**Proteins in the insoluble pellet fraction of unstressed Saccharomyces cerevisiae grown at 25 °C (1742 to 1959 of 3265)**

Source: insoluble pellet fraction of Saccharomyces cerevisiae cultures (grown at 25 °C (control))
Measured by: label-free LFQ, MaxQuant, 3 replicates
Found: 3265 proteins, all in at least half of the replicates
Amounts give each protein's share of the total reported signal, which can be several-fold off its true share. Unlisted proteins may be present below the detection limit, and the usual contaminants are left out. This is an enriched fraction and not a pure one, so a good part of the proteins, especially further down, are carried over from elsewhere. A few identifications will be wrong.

Suppressor of kinetochore protein 1 (SKP1) [P52286]: 30 ppm; Altered inheritance of mitochondria protein 24, mitochondrial (AIM24) [P47127]: 30 ppm; Pre-rRNA-processing protein ESF2 (ESF2) [P53743]: 30 ppm; Vacuole morphology and inheritance protein 14 (VAC14) [Q06708]: 30 ppm; SWI5-dependent HO expression protein 3 (SHE3) [P38272]: 30 ppm; Phosphoribomutase (PRM15) [Q03262]: 30 ppm; Isopentenyl-diphosphate delta-isomerase (IDI1) [P15496]: 29 ppm; Proline-rich protein LAS17 (LAS17) [Q12446]: 29 ppm; Uncharacterized membrane protein YBR220C (YBR220C) [P38318]: 29 ppm.
Mediator of RNA polymerase II transcription subunit 20 (SRB2) [P34162]: 29 ppm; tRNA N6-adenosine threonylcarbamoyltransferase (KAE1) [P36132]: 29 ppm; Small nuclear ribonucleoprotein Sm D3 (SMD3) [P43321]: 29 ppm; Leucine aminopeptidase 2 (LAP2) [Q10740]: 29 ppm; Serine/threonine-protein kinase PSK1 (PSK1) [P31374]: 29 ppm; E3 ubiquitin-protein ligase PEP5 (PEP5) [P12868]: 29 ppm; GTP-binding protein RHO2 (RHO2) [P06781]: 29 ppm; DNA-directed RNA polymerase III subunit RPC4 (RPC53) [P25441]: 29 ppm; Coatomer subunit zeta (RET3) [P53600]: 29 ppm.
Uncharacterized protein YNL193W (YNL193W) [P53870]: 29 ppm; Protein NSG2 (NSG2) [P53898]: 29 ppm; Putative ATP-dependent RNA helicase ECM32 (ECM32) [P32644]: 29 ppm; SNF1 protein kinase subunit beta-3 (GAL83) [Q04739]: 29 ppm; ATP synthase subunit a (ATP6) [P00854]: 29 ppm; Vacuolar amino acid transporter 7 (AVT7) [P40501]: 29 ppm; Small ribosomal subunit protein mS47 (EHD3) [P28817]: 29 ppm; Protein PNS1 (PNS1) [Q12412]: 29 ppm; Lipoyl synthase, mitochondrial (LIP5) [P32875]: 29 ppm.
Cell cycle protein kinase DBF2 (DBF2) [P22204]: 29 ppm; Protein transport protein YIF1 (YIF1) [P53845]: 29 ppm; Epsin-3 (ENT3) [P47160]: 29 ppm; Cytochrome B pre-mRNA-processing protein 6 (CBP6) [P07253]: 28 ppm; tRNA (guanine(37)-N(1))-methyltransferase (TRM5) [P38793]: 28 ppm; Biotin--protein ligase (BPL1) [P48445]: 28 ppm; Alpha-1,3-mannosyltransferase MNT3 (MNT3) [P40549]: 28 ppm; DNA primase large subunit (PRI2) [P20457]: 28 ppm; Cytochrome c oxidase subunit 4, mitochondrial (COX4) [P04037]: 28 ppm.
Serine/threonine-protein kinase PKH3 (PKH3) [Q03306]: 28 ppm; mRNA cap guanine-N(7) methyltransferase (ABD1) [P32783]: 28 ppm, seen in 2 of 3; Ubiquitin carboxyl-terminal hydrolase 10 (UBP10) [P53874]: 28 ppm; DNA-directed RNA polymerases I, II, and III subunit RPABC5 (RPB10) [P22139]: 28 ppm; Integral membrane protein SED5 (SED5) [Q01590]: 28 ppm; E3 ubiquitin-protein ligase linker protein MMS1 (MMS1) [Q06211]: 28 ppm; Calcium channel YVC1 (YVC1) [Q12324]: 28 ppm; SAGA complex subunit NGG1 (NGG1) [P32494]: 28 ppm; Ectonucleotide pyrophosphatase/phosphodiesterase 1 (NPP1) [P25353]: 28 ppm.
Serine/threonine-protein kinase RIO2 (RIO2) [P40160]: 28 ppm; Conserved oligomeric Golgi complex subunit 4 (COG4) [Q06096]: 28 ppm; Mitochondrial fusion and transport protein UGO1 (UGO1) [Q03327]: 28 ppm; Nuclear protein localization protein 4 (NPL4) [P33755]: 28 ppm; rRNA-processing protein FCF2 (FCF2) [Q12035]: 28 ppm; Y' element ATP-dependent helicase protein 1 copy 6 (YRF1-6/YRF1-7/YRF1-3/…) [P53819]: 28 ppm; Cytosolic neutral trehalase (NTH1) [P32356]: 28 ppm; MIOREX complex component 12 (MRX12) [P47084]: 28 ppm; Suppressor of lethality of KEX2 GAS1 double null mutant protein 1 (SKG1) [P36169]: 28 ppm.
Peroxiredoxin PRX1, mitochondrial (PRX1) [P34227]: 28 ppm; Cell division cycle protein CDT1 (TAH11) [P47112]: 28 ppm; Calcium permeable stress-gated cation channel 1 (CSC1) [Q06538]: 28 ppm; Ribose-5-phosphate isomerase (RKI1) [Q12189]: 28 ppm; SWI5-dependent HO expression protein 2 (SHE2) [P36068]: 27 ppm; Nitrosoguanidine resistance protein SNG1 (SNG1) [P46950]: 27 ppm; Dilute domain-containing protein YPR089W (YPR089W) [O13585]: 27 ppm; Mitochondrial-processing peptidase subunit beta (MAS1) [P10507]: 27 ppm; BEM1-interacting protein 2 (BOI2) [P39969]: 27 ppm.
Phosphoenolpyruvate carboxykinase (ATP) (PCK1) [P10963]: 27 ppm; Succinate dehydrogenase [ubiquinone] cytochrome b small subunit, mitochondrial (SDH4) [P37298]: 27 ppm; Monothiol glutaredoxin-6 (GRX6) [Q12438]: 27 ppm; GTPase-activating protein BEM3 (BEM3) [P32873]: 27 ppm; Phosphatidylinositol 4,5-bisphosphate 5-phosphatase INP54 (INP54) [Q08227]: 27 ppm; UDP-N-acetylglucosamine pyrophosphorylase (QRI1) [P43123]: 27 ppm; Replication factor A protein 2 (RFA2) [P26754]: 27 ppm; Exocyst complex component SEC5 (SEC5) [P89102]: 27 ppm; Nucleolar complex protein 4 (NOC4) [Q06512]: 27 ppm.
Argininosuccinate lyase (ARG4) [P04076]: 27 ppm; Anion/proton exchange transporter GEF1 (GEF1) [P37020]: 27 ppm; Uncharacterized protein YDL157C, mitochondrial (YDL157C) [Q12082]: 27 ppm; Uncharacterized protein YDR476C (YDR476C) [Q03362]: 27 ppm; Vacuolar protein sorting-associated protein 35 (VPS35) [P34110]: 27 ppm; Uncharacterized protein YPL245W (YPL245W) [Q12179]: 26 ppm; Protein arginine N-methyltransferase SFM1 (SFM1) [Q12314]: 26 ppm; Mitochondrial division protein 1 (MDV1) [P47025]: 26 ppm; U2 snRNP component HSH155 (HSH155) [P49955]: 26 ppm.
Putative flavin carrier protein 3 (FLC3) [P53121]: 26 ppm; Phosphatidylinositol 4-kinase PIK1 (PIK1) [P39104]: 26 ppm; Histone deacetylase HDA1 (HDA1) [P53973]: 26 ppm; Uncharacterized membrane protein YCR061W (YCR061W) [P25639]: 26 ppm; Phosphatidylglycerol phospholipase C (PGC1) [Q08959]: 26 ppm; Probable dipeptidyl peptidase 3 (YOL057W) [Q08225]: 26 ppm; Aldehyde reductase YPR1 (YPR1) [Q12458]: 26 ppm; Low molecular weight phosphotyrosine protein phosphatase (LTP1) [P40347]: 26 ppm; Nucleoporin NUP49/NSP49 (NUP49) [Q02199]: 26 ppm.
High-affinity nicotinic acid transporter (TNA1) [P53322]: 26 ppm; Vacuolar protein sorting-associated protein 53 (VPS53) [P47061]: 26 ppm; Protein arginine N-methyltransferase 1 (HMT1) [P38074]: 26 ppm; eIF-2-alpha kinase GCN2 (GCN2) [P15442]: 26 ppm; Arginase (CAR1) [P00812]: 26 ppm; Polyamine transporter 2 (TPO2) [P53283]: 26 ppm; Phospholipase D1 (SPO14) [P36126]: 26 ppm; Monothiol glutaredoxin-3 (GRX3) [Q03835]: 26 ppm; GTP-binding protein RHO5 (RHO5) [P53879]: 26 ppm.
Protein TBF1 (TBF1) [Q02457]: 26 ppm; RQC trigger complex subunit CUE3 (CUE3) [P53137]: 26 ppm; Glutamate decarboxylase (GAD1) [Q04792]: 26 ppm; Protein AST2 (AST2) [P39945]: 26 ppm; Polyamine transporter TPO5 (TPO5) [P36029]: 26 ppm; DNA mismatch repair protein MSH3 (MSH3) [P25336]: 26 ppm; Protein transport protein TIP20 (TIP20) [P33891]: 26 ppm; 20S-pre-rRNA D-site endonuclease NOB1 (NOB1) [Q08444]: 26 ppm; Serine/threonine-protein phosphatase PP2A-2 catalytic subunit (PPH22) [P23595]: 26 ppm.
Uncharacterized protein MRP8 (MRP8) [P35719]: 26 ppm; t-SNARE VTI1 (VTI1) [Q04338]: 25 ppm; Histidine protein methyltransferase 1 (HPM1) [P40481]: 25 ppm; Protein MLP2 (MLP2) [P40457]: 25 ppm; Shuttling pre-60S factor ECM1 (ECM1) [P39715]: 25 ppm; Peroxisomal membrane protein PEX31 (PEX31) [P53203]: 25 ppm; Mitofusin FZO1 (FZO1) [P38297]: 25 ppm; Phospholipid-transporting ATPase accessory subunit CRF1 (YNR048W) [P53740]: 25 ppm; Transcription initiation factor IIF subunit beta (TFG2) [P41896]: 25 ppm.
6-phosphogluconolactonase-like protein 2 (SOL2) [P37262]: 25 ppm; Probable ATP-dependent RNA helicase DHR2 (DHR2) [P36009]: 25 ppm; Transcriptional regulatory protein UME1 (UME1) [Q03010]: 25 ppm; GTP cyclohydrolase 1 (FOL2) [P51601]: 25 ppm; A-factor-processing enzyme (STE23) [Q06010]: 25 ppm; Protein SFK1 (SFK1) [P35735]: 25 ppm; Choline-phosphate cytidylyltransferase (PCT1) [P13259]: 25 ppm; Long-chain-fatty-acid--CoA ligase 3 (FAA3) [P39002]: 25 ppm; Uncharacterized GTP-binding protein YGR210C (YGR210C) [P42942]: 25 ppm.
Signal transduction protein MDG1 (MDG1) [P53885]: 25 ppm; Exosome complex component RRP40 (RRP40) [Q08285]: 25 ppm; SWI/SNF chromatin-remodeling complex subunit SNF5 (SNF5) [P18480]: 25 ppm; Rab proteins geranylgeranyltransferase component A (MRS6) [P32864]: 24 ppm; Porphobilinogen deaminase (HEM3) [P28789]: 24 ppm; Mitochondrial hydrolase YKR070W (YKR070W) [P36151]: 24 ppm; Vacuolar v-SNARE NYV1 (NYV1) [Q12255]: 24 ppm; D-serine dehydratase (DSD1) [P53095]: 24 ppm; Presequence translocated-associated motor subunit PAM17, mitochondrial (PAM17) [P36147]: 24 ppm.
Exosome complex component RRP42 (RRP42) [Q12277]: 24 ppm; Probable pseudouridine-5'-phosphatase YKL033W-A (YKL033W-A) [Q86ZR7]: 24 ppm; Choline/ethanolaminephosphotransferase 1 (EPT1) [P22140]: 24 ppm; Eukaryotic translation initiation factor 5A-2 (ANB1) [P19211]: 24 ppm; GTPase-activating protein GYP1 (GYP1) [Q08484]: 24 ppm; Sulfite reductase [NADPH] subunit beta (MET5) [P47169]: 24 ppm; Aspartyl aminopeptidase 4 (APE4) [P38821]: 24 ppm; BNI1-related protein 1 (BNR1) [P40450]: 24 ppm; Peroxisomal adenine nucleotide transporter 1 (ANT1) [Q06497]: 24 ppm.
Golgi apparatus membrane protein TVP23 (TVP23) [P38962]: 24 ppm; Protein WHI4 (WHI4) [Q07655]: 24 ppm; Imidazole glycerol phosphate synthase hisHF (HIS7) [P33734]: 24 ppm; Large ribosomal subunit protein uL1m (MRPL1) [Q04599]: 24 ppm; Proteasome subunit beta type-3 (PUP3) [P25451]: 24 ppm; Tubulin-specific chaperone A (RBL2) [P48606]: 24 ppm; Serine/threonine-protein kinase YPK3 (YPK3) [P38070]: 24 ppm; Cullin-3 (CUL3) [P53202]: 24 ppm; Trafficking protein particle complex II-specific subunit 120 (TRS120) [Q04183]: 24 ppm.
Nuclear control of ATPase protein 2 (NCA2) [Q12374]: 23 ppm; Transposon Ty1-PR3 Gag-Pol polyprotein (TY1B-PR3) [P0C2J1]: 23 ppm; 2-(3-amino-3-carboxypropyl)histidine synthase subunit 2 (DPH2) [P32461]: 23 ppm; Large ribosomal subunit protein uL10m (MRPL11) [P36521]: 23 ppm; Uncharacterized protein YNL108C (YNL108C) [P53929]: 23 ppm; Dihydrofolate synthetase (FOL3) [Q12676]: 23 ppm; Carnitine O-acetyltransferase, mitochondrial (CAT2) [P32796]: 23 ppm; CTP-dependent diacylglycerol kinase 1 (DGK1) [Q12382]: 23 ppm; GTPase-activating protein GYP6 (GYP6) [P32806]: 23 ppm.
mRNA export factor GLE2 (GLE2) [P40066]: 23 ppm; Protein LDB19 (LDB19) [Q12502]: 23 ppm; Vacuolar protein sorting-associated protein 27 (VPS27) [P40343]: 23 ppm; Vacuolar ATPase assembly protein VMA22 (VMA22) [P38784]: 23 ppm; Ubiquitin-conjugating enzyme E2 1 (UBC1) [P21734]: 23 ppm; Ribonuclease Z (TRZ1) [P36159]: 23 ppm; Signal recognition particle subunit SEC65 (SEC65) [P29478]: 23 ppm; Dolichyl pyrophosphate Glc1Man9GlcNAc2 alpha-1,3-glucosyltransferase (ALG8) [P40351]: 23 ppm; Protein CFT1 (CFT1) [Q06632]: 23 ppm.
Delta-aminolevulinic acid dehydratase (HEM2) [P05373]: 23 ppm; ATPase synthesis protein 25, mitochondrial (ATP25) [Q03153]: 23 ppm; Epsin-2 (ENT2) [Q05785]: 23 ppm; Broad-specificity phosphatase YOR283W (YOR283W) [Q12040]: 23 ppm; Nicotinamide/nicotinic acid mononucleotide adenylyltransferase 1 (NMA1) [Q06178]: 23 ppm; Down-regulator of invasive growth 1 (DIG1) [Q03063]: 23 ppm; Malate synthase 1 (MLS1) [P30952]: 23 ppm; Dehydrodolichyl diphosphate synthase complex subunit NUS1 (NUS1) [Q12063]: 23 ppm; Transcription factor tau 60 kDa subunit (TFC8) [Q12308]: 23 ppm.
Exosome complex component RRP4 (RRP4) [P38792]: 23 ppm; THO complex subunit HPR1 (HPR1) [P17629]: 23 ppm; Probable kynurenine--oxoglutarate transaminase BNA3 (BNA3) [P47039]: 23 ppm; Serine/threonine-protein kinase HRK1 (HRK1) [Q08732]: 23 ppm; Uncharacterized protein ANR2 (ANR2) [P36090]: 22 ppm; Protein SKG6 (SKG6) [P32900]: 22 ppm; 1,3-beta-glucan synthase component GSC2 (GSC2) [P40989]: 22 ppm; Prephenate dehydrogenase [NADP(+)] (TYR1) [P20049]: 22 ppm; RNA polymerase II subunit A C-terminal domain phosphatase (FCP1) [Q03254]: 22 ppm.
Ubiquitin fusion degradation protein 1 (UFD1) [P53044]: 22 ppm; Glycylpeptide N-tetradecanoyltransferase (NMT1) [P14743]: 22 ppm; E3 SUMO-protein ligase SIZ1 (SIZ1) [Q04195]: 22 ppm; Protein SBE22 (SBE22) [P38814]: 22 ppm, seen in 2 of 3; Enolase-phosphatase E1 (UTR4) [P32626]: 22 ppm; Protein transport protein SEC9 (SEC9) [P40357]: 22 ppm; Proteasome chaperone 1 (PBA1) [Q05778]: 22 ppm; D-2-hydroxyglutarate--pyruvate transhydrogenase DLD2 (DLD2) [P46681]: 22 ppm; Large ribosomal subunit protein eL15B (RPL15B) [P54780]: 22 ppm.
Bud site selection protein 22 (BUD22) [Q04347]: 22 ppm; Ribokinase (RBK1) [P25332]: 22 ppm, seen in 2 of 3; Uncharacterized protein YGR117C (YGR117C) [P53270]: 22 ppm; AP-3 complex subunit sigma (APS3) [P47064]: 22 ppm; Pyruvate decarboxylase isozyme 2 (PDC5) [P16467]: 22 ppm; UBX domain-containing protein 4 (UBX4) [P54730]: 22 ppm; Alpha-mannosidase (AMS1) [P22855]: 22 ppm; Protein DOS2 (DOS2) [P54858]: 22 ppm; Calcium/calmodulin-dependent protein kinase II (CMK2) [P22517]: 22 ppm.
Transmembrane 9 superfamily member 3 (TMN3) [P40071]: 22 ppm; Protein CBP3, mitochondrial (CBP3) [P21560]: 22 ppm; Uncharacterized protein YCR043C (YCR043C) [P25361]: 22 ppm; Hexaprenyl pyrophosphate synthase, mitochondrial (COQ1) [P18900]: 22 ppm; E3 ubiquitin-protein ligase DMA1 (DMA1) [P38823]: 22 ppm; Vacuolar amino acid transporter 3 (AVT3) [P36062]: 22 ppm; Translation machinery-associated protein 16 (TMA16) [Q08687]: 22 ppm; Nucleoporin NUP53 (NUP53) [Q03790]: 21 ppm; Riboflavin kinase (FMN1) [Q03778]: 21 ppm.
Protein DOA1 (DOA1) [P36037]: 21 ppm; Sorting nexin-4 (SNX4) [P47057]: 21 ppm.